C4HL Trans-cinnamate 4-monooxygenase, Oryza sativa [Q5W6F1]

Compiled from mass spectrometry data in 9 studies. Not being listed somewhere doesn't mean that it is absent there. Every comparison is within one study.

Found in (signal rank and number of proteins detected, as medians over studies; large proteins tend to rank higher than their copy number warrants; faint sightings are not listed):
• leaf (Oryza sativa with Magnaporthe oryzae)  no. 390 of 2300 (1 study)
• leaf  no. 1200 of 6800 (6 studies, 600 to 5400)
• shoot  no. 1300 of 4300 (1 study)
• seed  no. 1600 of 6000 (1 study)
• shoot (Oryza sativa with Rhizoctonia solani)  no. 1400 of 4300 (1 study)
• seedling  no. 1500 of 4200 (1 study)

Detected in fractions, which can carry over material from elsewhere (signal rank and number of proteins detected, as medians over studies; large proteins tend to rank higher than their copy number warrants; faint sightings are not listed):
• leaf, plasma membrane  no. 600 of 2000 (1 study)

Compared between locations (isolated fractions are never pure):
• Oryza sativa; seed vs leaf: 2.9-fold lower (n=3)